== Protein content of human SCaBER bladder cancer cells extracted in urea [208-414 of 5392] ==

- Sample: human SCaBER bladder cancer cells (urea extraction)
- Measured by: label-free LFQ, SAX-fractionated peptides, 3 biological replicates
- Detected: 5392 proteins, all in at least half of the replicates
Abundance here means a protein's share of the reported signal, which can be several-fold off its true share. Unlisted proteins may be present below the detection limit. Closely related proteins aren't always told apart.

gene	protein	amount (%)
NOMO1/NOMO3	BOS complex subunit NOMO1	0.08
RUVBL1	RuvB-like 1	0.078
COPB2	Coatomer subunit beta'	0.078
EIF2S3/EIF2S3B	Eukaryotic translation initiation factor 2 subunit 3	0.078
RPS12	Small ribosomal subunit protein eS12	0.078
RPL7	Large ribosomal subunit protein uL30	0.077
PSMD7	26S proteasome non-ATPase regulatory subunit 7	0.077
CAPZA1	F-actin-capping protein subunit alpha-1	0.076
ALCAM	CD166 antigen	0.076
HMGB1	High mobility group protein B1	0.076
DDX3X	ATP-dependent RNA helicase DDX3X	0.075
RPS10	Small ribosomal subunit protein eS10	0.075
TLN1	Talin-1	0.075
PRDX3	Thioredoxin-dependent peroxide reductase, mitochondrial	0.074
MCM7	DNA replication licensing factor MCM7	0.074
CAPN1	Calpain-1 catalytic subunit	0.074
SF3B3	Splicing factor 3B subunit 3	0.074
PCNA	Proliferating cell nuclear antigen	0.074
H4C1	Histone H4	0.073
HDGF	Hepatoma-derived growth factor	0.073
HNRNPM	Heterogeneous nuclear ribonucleoprotein M	0.072
RPL5	Large ribosomal subunit protein uL18	0.072
SOD1	Superoxide dismutase [Cu-Zn]	0.072
ASNS	Asparagine synthetase [glutamine-hydrolyzing]	0.072
EFTUD2	116 kDa U5 small nuclear ribonucleoprotein component	0.072
RCC2	Protein RCC2	0.071
RPL32	Large ribosomal subunit protein eL32	0.071
KRT8	Keratin, type II cytoskeletal 8	0.071
SLC25A6	ADP/ATP translocase 3	0.07
ACSL4	Long-chain-fatty-acid--CoA ligase 4	0.07
TMEM43	Transmembrane protein 43	0.07
RPL15	Large ribosomal subunit protein eL15	0.07
BCL2L2/PABPN1	Bcl-2-like protein 2	0.069
UBE2N	Ubiquitin-conjugating enzyme E2 N	0.069
PARP1	Poly [ADP-ribose] polymerase 1	0.069
IPO5	Importin-5	0.069
COPB1	Coatomer subunit beta	0.069
LMAN2	Vesicular integral-membrane protein VIP36	0.068
RPL6	Large ribosomal subunit protein eL6	0.068
S100A10	Protein S100-A10	0.068
SERPINB5	Serpin B5	0.068
HSPA9	Stress-70 protein, mitochondrial	0.068
PDIA4	Protein disulfide-isomerase A4	0.067
SUPT16H	FACT complex subunit SPT16	0.067
KARS1	Lysine--tRNA ligase	0.067
EIF3I	Eukaryotic translation initiation factor 3 subunit I	0.067
STIP1	Stress-induced-phosphoprotein 1	0.066
TXN	Thioredoxin	0.066
IARS1	Isoleucine--tRNA ligase, cytoplasmic	0.066
ARF1/ARF3	ADP-ribosylation factor 1	0.065
COPG1	Coatomer subunit gamma-1	0.065
GCLM	Glutamate--cysteine ligase regulatory subunit	0.065
MCM6	DNA replication licensing factor MCM6	0.065
RPL23	Large ribosomal subunit protein uL14	0.064
NAMPT	Nicotinamide phosphoribosyltransferase	0.064
EEF1B2	Elongation factor 1-beta	0.064
ILF3	Interleukin enhancer-binding factor 3	0.064
F3	Tissue factor	0.064
ALDH18A1	Delta-1-pyrroline-5-carboxylate synthase	0.064
WARS1	Tryptophan--tRNA ligase, cytoplasmic	0.064
ACTR3	Actin-related protein 3	0.063
RAB1B	Ras-related protein Rab-1B	0.063
KRT17	Keratin, type I cytoskeletal 17	0.063
IFIT3	Interferon-induced protein with tetratricopeptide repeats 3	0.063
PKP3	Plakophilin-3	0.063
APEX1	DNA repair nuclease/redox regulator APEX1	0.062
LYPLA1	Acyl-protein thioesterase 1	0.062
TGFBI	Transforming growth factor-beta-induced protein ig-h3	0.062
YWHAZ	14-3-3 protein zeta/delta	0.062
RRM1	Ribonucleoside-diphosphate reductase large subunit	0.062
RPS13	Small ribosomal subunit protein uS15	0.062
TRIM28	Transcription intermediary factor 1-beta	0.061
H2AZ2/H2AZ1	Histone H2A.V	0.061
EHD1	EH domain-containing protein 1	0.061
PLIN3	Perilipin-3	0.061
NT5E	5'-nucleotidase	0.061
SLC25A24	Mitochondrial adenyl nucleotide antiporter SLC25A24	0.06
GLS	Glutaminase kidney isoform, mitochondrial	0.06
CLIC1	Chloride intracellular channel protein 1	0.06
RANBP1	Ran-specific GTPase-activating protein	0.06
HYOU1	Hypoxia up-regulated protein 1	0.06
HSP90AB2P	Putative heat shock protein HSP 90-beta 2	0.059
EPPK1	Epiplakin	0.059
CTNNA1	Catenin alpha-1	0.059
ANXA3	Annexin A3	0.059
RPL30	Large ribosomal subunit protein eL30	0.059
HDLBP	Vigilin	0.059
RBBP4	Histone-binding protein RBBP4	0.059
OTUB1	Ubiquitin thioesterase OTUB1	0.058
SEPTIN7	Septin-7	0.058
UBR4	E3 ubiquitin-protein ligase UBR4	0.058
CCT7	T-complex protein 1 subunit eta	0.057
RPS5	Small ribosomal subunit protein uS7	0.057
MAT2B	Methionine adenosyltransferase 2 subunit beta	0.057
PSMA4	Proteasome subunit alpha type-4	0.056
HLA-A	HLA class I histocompatibility antigen, A alpha chain	0.056
NIT2	Omega-amidase NIT2	0.056
CSDE1	Cold shock domain-containing protein E1	0.056
CAND1	Cullin-associated NEDD8-dissociated protein 1	0.056
TPM4	Tropomyosin alpha-4 chain	0.056
TXNDC5	Thioredoxin domain-containing protein 5	0.055
HLA-C	HLA class I histocompatibility antigen, C alpha chain	0.055
ITGA6	Integrin alpha-6	0.055
SEPTIN9	Septin-9	0.054
OGDH	2-oxoglutarate dehydrogenase complex component E1	0.054
LAMC2	Laminin subunit gamma-2	0.054
DNM1L	Dynamin-1-like protein	0.054
PSMC3	26S proteasome regulatory subunit 6A	0.054
PSMA2	Proteasome subunit alpha type-2	0.054
ATP1A1	Sodium/potassium-transporting ATPase subunit alpha-1	0.054
ACACA	Acetyl-CoA carboxylase 1	0.054
ANXA5	Annexin A5	0.053
RPS23	Small ribosomal subunit protein uS12	0.053
P4HB	Protein disulfide-isomerase	0.053
DPP3	Dipeptidyl peptidase 3	0.053
EIF2S1	Eukaryotic translation initiation factor 2 subunit 1	0.053
DR1	Protein Dr1	0.053
MSN	Moesin	0.053
MCM2	DNA replication licensing factor MCM2	0.052
EIF3A	Eukaryotic translation initiation factor 3 subunit A	0.052
MAOA	Amine oxidase [flavin-containing] A	0.052
SRM	Spermidine synthase	0.052
CKAP4	Cytoskeleton-associated protein 4	0.052
DHX15	ATP-dependent RNA helicase DHX15	0.052
MAGOHB	Protein mago nashi homolog 2	0.051
SEC13	Protein SEC13 homolog	0.051
IMMT	MICOS complex subunit MIC60	0.051
RUVBL2	RuvB-like 2	0.051
APMAP	Adipocyte plasma membrane-associated protein	0.051
RNH1	Ribonuclease inhibitor	0.05
PSAT1	Phosphoserine aminotransferase	0.05
SHMT2	Serine hydroxymethyltransferase, mitochondrial	0.05
ESYT1	Extended synaptotagmin-1	0.05
CTH	Cystathionine gamma-lyase	0.05
CSE1L	Exportin-2	0.05
NASP	Nuclear autoantigenic sperm protein	0.05
DDB1	DNA damage-binding protein 1	0.05
ILF2	Interleukin enhancer-binding factor 2	0.049
ITGA2	Integrin alpha-2	0.049
GOT1	Aspartate aminotransferase, cytoplasmic	0.049
CTSD	Cathepsin D	0.049
NUMA1	Nuclear mitotic apparatus protein 1	0.049
SORD	Sorbitol dehydrogenase	0.049
PNP	Purine nucleoside phosphorylase	0.049
EIF4A3	Eukaryotic initiation factor 4A-III	0.049
RBM3	RNA-binding protein 3	0.049
UGDH	UDP-glucose 6-dehydrogenase	0.049
SPTBN1	Spectrin beta chain, non-erythrocytic 1	0.048
USP5	Ubiquitin carboxyl-terminal hydrolase 5	0.048
DNAJA1	DnaJ homolog subfamily A member 1	0.048
SF3B2	Splicing factor 3B subunit 2	0.048
ATP2A2	Sarcoplasmic/endoplasmic reticulum calcium ATPase 2	0.048
RAB7A	Ras-related protein Rab-7a	0.048
EIF3B	Eukaryotic translation initiation factor 3 subunit B	0.048
PLS3	Plastin-3	0.048
UPF1	Regulator of nonsense transcripts 1	0.048
ARPC2	Actin-related protein 2/3 complex subunit 2	0.047
ACTR1A	Alpha-centractin	0.047
HNRNPF	Heterogeneous nuclear ribonucleoprotein F	0.047
YWHAG	14-3-3 protein gamma	0.047
RTCB	RNA-splicing ligase RtcB homolog	0.047
SAR1B	Small COPII coat GTPase SAR1B	0.047
PDIA6	Protein disulfide-isomerase A6	0.047
ANP32A	Acidic leucine-rich nuclear phosphoprotein 32 family member A	0.046
RPL31	Large ribosomal subunit protein eL31	0.046
METAP1	Methionine aminopeptidase 1	0.046
RPN2	Dolichyl-diphosphooligosaccharide--protein glycosyltransferase subunit 2	0.046
PRDX4	Peroxiredoxin-4	0.046
MAP1B	Microtubule-associated protein 1B	0.046
NSUN2	RNA cytosine C(5)-methyltransferase NSUN2	0.046
GSPT1	Eukaryotic peptide chain release factor GTP-binding subunit ERF3A	0.046
UBE2I	SUMO-conjugating enzyme UBC9	0.045
SF3B1	Splicing factor 3B subunit 1	0.045
RPS2	Small ribosomal subunit protein uS5	0.045
VAT1	Synaptic vesicle membrane protein VAT-1 homolog	0.045
TXNRD1	Thioredoxin reductase 1, cytoplasmic	0.044
SEPTIN2	Septin-2	0.044
PSMA1	Proteasome subunit alpha type-1	0.044
NIBAN2	Protein Niban 2	0.044
DDX39B	Spliceosome RNA helicase DDX39B	0.044
ERP44	Endoplasmic reticulum resident protein 44	0.044
SF3A3	Splicing factor 3A subunit 3	0.044
DSTN	Destrin	0.044
CDC42	Cell division control protein 42 homolog	0.044
ACO2	Aconitate hydratase, mitochondrial	0.043
KYNU	Kynureninase	0.043
CACYBP	Calcyclin-binding protein	0.043
PHB2	Prohibitin-2	0.043
PSMA3	Proteasome subunit alpha type-3	0.043
PEBP1	Phosphatidylethanolamine-binding protein 1	0.043
KIF5B	Kinesin-1 heavy chain	0.043
PGM2	Phosphopentomutase	0.043
VPS35	Vacuolar protein sorting-associated protein 35	0.043
ALYREF	THO complex subunit 4	0.043
PSME2	Proteasome activator complex subunit 2	0.043
GOT2	Aspartate aminotransferase, mitochondrial	0.043
RANBP2	E3 SUMO-protein ligase RanBP2	0.043
SSB	Lupus La protein	0.043
TNPO1	Transportin-1	0.042
HADHA	Trifunctional enzyme subunit alpha, mitochondrial	0.042
HK1	Hexokinase-1	0.042
YBX1	Y-box-binding protein 1	0.042
METAP2	Methionine aminopeptidase 2	0.042
CD9	CD9 antigen	0.042
TRIM25	E3 ubiquitin/ISG15 ligase TRIM25	0.042
PSMD1	26S proteasome non-ATPase regulatory subunit 1	0.042
TUBA4A	Tubulin alpha-4A chain	0.042